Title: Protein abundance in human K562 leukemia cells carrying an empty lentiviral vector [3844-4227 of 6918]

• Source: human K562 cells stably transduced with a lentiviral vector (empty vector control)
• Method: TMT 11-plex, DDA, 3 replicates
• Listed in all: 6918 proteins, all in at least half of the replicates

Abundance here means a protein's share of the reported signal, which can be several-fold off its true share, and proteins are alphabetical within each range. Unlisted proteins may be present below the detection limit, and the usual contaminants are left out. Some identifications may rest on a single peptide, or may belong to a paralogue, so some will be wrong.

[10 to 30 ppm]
gene	accession
ABCB6	Q9NP58
ABCB8	Q9NUT2
ABCC1	P33527
ACTC1	P68032
AFTPH	Q6ULP2
AKT1S1	Q96B36
ALDH6A1	Q02252
ALG2	Q9H553
AMDHD2	Q9Y303
ANAPC10	Q9UM13
ANAPC2	Q9UJX6
ANKLE2	Q86XL3
ANKRD27	Q96NW4
AP1S2	P56377
APOL2	Q9BQE5
APTX	Q7Z2E3
ARFIP2	P53365
ARHGAP17	Q68EM7
ARHGAP25	P42331
ARHGAP4	P98171
ARID1B	Q8NFD5
ARID3B	Q8IVW6
ARID4B	Q4LE39
ARK2N	Q96B23
ARL15	Q9NXU5
ARL5A	Q9Y689
ARPC1A	Q92747
ART4	Q93070
ASB5	Q8WWX0
ASPH	Q12797
ATG12	O94817
ATG16L1	Q676U5
ATP2B1	P20020
ATPAF1	Q5TC12
ATXN7L3B	Q96GX2
B4GALT3	O60512
BABAM2	Q9NXR7
BAX	Q07812
BCL7A	Q4VC05
BCOR	Q6W2J9
BIRC5	O15392
BLOC1S1	P78537
BLOC1S5	Q8TDH9
BLTP3A	Q6BDS2
BPTF	Q12830
BRD7	Q9NPI1
BRK1	Q8WUW1
BSDC1	Q9NW68
C17orf75	Q9HAS0
C2CD2L	O14523
C4A	P0C0L4
CAAP1	Q9H8G2
CALCOCO2	Q13137
CASS4	Q9NQ75
CCDC59	Q9P031
CCDC93	Q567U6
CDAN1	Q8IWY9
CDK13	Q14004
CENPE	Q02224
CEP44	Q9C0F1
CGGBP1	Q9UFW8
CHEK2	O96017
CHMP3	Q9Y3E7
CHMP4A	Q9BY43
CHRAC1	Q9NRG0
CIT	O14578
CIZ1	Q9ULV3
CKAP2	Q8WWK9
CLASRP	Q8N2M8
CNOT10	Q9H9A5
CNOT11	Q9UKZ1
CNOT4	O95628
COA3	Q9Y2R0
COG2	Q14746
COG3	Q96JB2
COMMD1	Q8N668
COMMD7	Q86VX2
COQ3	Q9NZJ6
CRADD	P78560
CRAT	P43155
CT45A10	P0DMU9
CTDP1	Q9Y5B0
CTSS	P25774
CUEDC2	Q9H467
CWF19L2	Q2TBE0
CYB5R4	Q7L1T6
DAPK3	O43293
DAZAP1	Q96EP5
DBF4	Q9UBU7
DDX19B	Q9UMR2
DDX59	Q5T1V6
DENND4C	Q5VZ89
DEPDC7	Q96QD5
DGUOK	Q16854
DHODH	Q02127
DHRS7	Q9Y394
DHX40	Q8IX18
DIAPH3	Q9NSV4
DNAJC10	Q8IXB1
DNAJC6	O75061
DPH1	Q9BZG8
DTWD1	Q8N5C7
E2F4	Q16254
EBP	Q15125
EGLN1	Q9GZT9
EHMT2	Q96KQ7
EIF4E2	O60573
ELOVL1	Q9BW60
EMC10	Q5UCC4
EMC2	Q15006
EMC8	O43402
EML3	Q32P44
EPCAM	P16422
ERCC3	P19447
ERG28	Q9UKR5
ERLEC1	Q96DZ1
FAM118B	Q9BPY3
FAM76A	Q8TAV0
FAM76B	Q5HYJ3
FBXO3	Q9UK99
FBXO5	Q9UKT4
FHL2	Q14192
FLCN	Q8NFG4
FLYWCH2	Q96CP2
FMNL1	O95466
GAB2	Q9UQC2
GALNT5	Q7Z7M9
GCAT	O75600
GCC1	Q96CN9
GCLC	P48506
GFM2	Q969S9
GHDC	Q8N2G8
GINS1	Q14691
GIPC1	O14908
GLA	P06280
GOLGA4	Q13439
GON7	Q9BXV9
GPHN	Q9NQX3
GTPBP2	Q9BX10
GUF1	Q8N442
HAUS3	Q68CZ6
HDAC7	Q8WUI4
HEATR3	Q7Z4Q2
HEATR5B	Q9P2D3
HIP1R	O75146
HIRIP3	Q9BW71
HMCES	Q96FZ2
HOOK3	Q86VS8
HSPA13	P48723
HTT	P42858
IER3IP1	Q9Y5U9
IFI35	P80217
IFT25	Q9Y547
IKBKG	Q9Y6K9
IQSEC1	Q6DN90
IRAK1	P51617
IRF2BPL	Q9H1B7
ITCH	Q96J02
ITM2A	O43736
KCTD15	Q96SI1
KHDC4	Q7Z7F0
KHK	P50053
KIF13B	Q9NQT8
KIF20A	O95235
KIN	O60870
KLC2	Q9H0B6
KMT2C	Q8NEZ4
L3HYPDH	Q96EM0
LAMTOR4	Q0VGL1
LARP1B	Q659C4
LDB1	Q86U70
LEMD3	Q9Y2U8
LIN28B	Q6ZN17
LIN7C	Q9NUP9
LLGL1	Q15334
LMAN2L	Q9H0V9
LPCAT3	Q6P1A2
LRIF1	Q5T3J3
LRRC41	Q15345
LRRC8A	Q8IWT6
LSM1	O15116
MACO1	Q8N5G2
MADD	Q8WXG6
MAN1B1	Q9UKM7
MAN2C1	Q9NTJ4
MAP2K7	O14733
MAP4K4	O95819
MAP7D1	Q3KQU3
MAPK3	P27361
MAPK9	P45984
MAZ	P56270
MCRIP1	C9JLW8
MCU	Q8NE86
MECP2	P51608
MED12	Q93074
MED16	Q9Y2X0
MEX3A	A1L020
MIA2	Q96PC5
MIB1	Q86YT6
MOB2	Q70IA6
MPG	P29372
MRM1	Q6IN84
MRPL41	Q8IXM3
MRPL54	Q6P161
MRPL55	Q7Z7F7
MRPS30	Q9NP92
MSTO1	Q9BUK6
MTFR2	Q6P444
MTO1	Q9Y2Z2
MTRR	Q9UBK8
MYCBP2	O75592
MYO19	Q96H55
NAGK	Q9UJ70
NAXD	Q8IW45
NCBP3	Q53F19
NDUFA8	P51970
NEDD4L	Q96PU5
NKAP	Q8N5F7
NSMCE2	Q96MF7
NUDT15	Q9NV35
NUMB	P49757
PARG	Q86W56
PARL	Q9H300
PARP12	Q9H0J9
PAXIP1	Q6ZW49
PCCA	P05165
PCNT	O95613
PDCD4	Q53EL6
PEX1	O43933
PEX3	P56589
PHRF1	Q9P1Y6
PIBF1	Q8WXW3
PIEZO1	Q92508
PIGA	P37287
PIP4P1	Q86T03
PLCD1	P51178
PLSCR1	O15162
POFUT2	Q9Y2G5
POGLUT1	Q8NBL1
POLA2	Q14181
POLR2D	O15514
POLR3D	P05423
POM121C	A8CG34
POTEI	P0CG38
POU2F1	P14859
PPIL3	Q9H2H8
PPM1E	Q8WY54
PRKCI	P41743
PRKCQ	Q04759
PRORP	O15091
PSMG3	Q9BT73
PSMG4	Q5JS54
PTCD1	O75127
PTDSS1	P48651
PTGFRN	Q9P2B2
PTPMT1	Q8WUK0
PTPRA	P18433
PXMP2	Q9NR77
PYM1	Q9BRP8
RAB23	Q9ULC3
RABGAP1L	Q5R372
RAPGEF6	Q8TEU7
RBM19	Q9Y4C8
RFX1	P22670
RIOX1	Q9H6W3
RNASEL	Q05823
RNF123	Q5XPI4
RNGTT	O60942
RPF1	Q9H9Y2
RPL36AL	Q969Q0
RPS6KB1	P23443
RPS6KB2	Q9UBS0
RPUSD2	Q8IZ73
RPUSD4	Q96CM3
RTF2	Q9BY42
RUFY3	Q7L099
SAMD1	Q6SPF0
SASS6	Q6UVJ0
SCFD2	Q8WU76
SCML2	Q9UQR0
SCRN2	Q96FV2
SDE2	Q6IQ49
SEC61G	P60059
SETD1A	O15047
SETX	Q7Z333
SGPL1	O95470
SHCBP1	Q8NEM2
SIPA1	Q96FS4
SIRT1	Q96EB6
SIRT2	Q8IXJ6
SKA2	Q8WVK7
SLC25A17	O43808
SLC4A2	P04920
SMAD3	P84022
SMAD4	Q13485
SMG5	Q9UPR3
SMG8	Q8ND04
SNX15	Q9NRS6
SNX8	Q9Y5X2
SPG11	Q96JI7
SRCAP	Q6ZRS2
SSBP2	P81877
STEAP3	Q658P3
STEEP1	Q9H5V9
STK11	Q15831
STK11IP	Q8N1F8
STRN3	Q13033
SUMF2	Q8NBJ7
SZRD1	Q7Z422
TAF9	Q16594
TAL1	P17542
TAOK1	Q7L7X3
TAPBP	O15533
TASOR	Q9UK61
TBC1D10A	Q9BXI6
TBC1D4	O60343
TBC1D5	Q92609
TBP	P20226
TCF4	P15884
TDP2	O95551
TGOLN2	O43493
THADA	Q6YHU6
THNSL1	Q8IYQ7
TIMM8B	Q9Y5J9
TMED8	Q6PL24
TMEM106B	Q9NUM4
TMEM11	P17152
TMEM201	Q5SNT2
TMEM209	Q96SK2
TMEM63B	Q5T3F8
TMF1	P82094
TNKS1BP1	Q9C0C2
TONSL	Q96HA7
TOR1AIP2	Q8NFQ8
TOR1B	O14657
TP53BP2	Q13625
TRIM32	Q13049
TRIP10	Q15642
TRIP11	Q15643
TRMT61A	Q96FX7
TRNAU1AP	Q9NX07
TRPM4	Q8TD43
TSC2	P49815
TSC22D4	Q9Y3Q8
TTC12	Q9H892
TUT1	Q9H6E5
TUT7	Q5VYS8
TWF1	Q12792
TYW1	Q9NV66
UBAP2	Q5T6F2
UBE2B	P63146
UBE2H	P62256
UBE2J1	Q9Y385
UBN1	Q9NPG3
UBN2	Q6ZU65
UNC13B	O14795
USP19	O94966
USP25	Q9UHP3
USP36	Q9P275
VAMP8	Q9BV40
VMA22	Q96NT0
VPS41	P49754
VTI1B	Q9UEU0
VWA8	A3KMH1
WDFY1	Q8IWB7
WDR37	Q9Y2I8
WDR45B	Q5MNZ6
WDR7	Q9Y4E6
WDR73	Q6P4I2
WDR89	Q96FK6
WTAP	Q15007
XYLB	O75191
YEATS4	O95619
YTHDF1	Q9BYJ9
ZCCHC3	Q9NUD5
ZDHHC5	Q9C0B5
ZFYVE19	Q96K21
ZNF318	Q5VUA4
ZNF451	Q9Y4E5
ZNF512	Q96ME7
ZNF629	Q9UEG4
ZNF768	Q9H5H4
ZYG11B	Q9C0D3
ZZEF1	O43149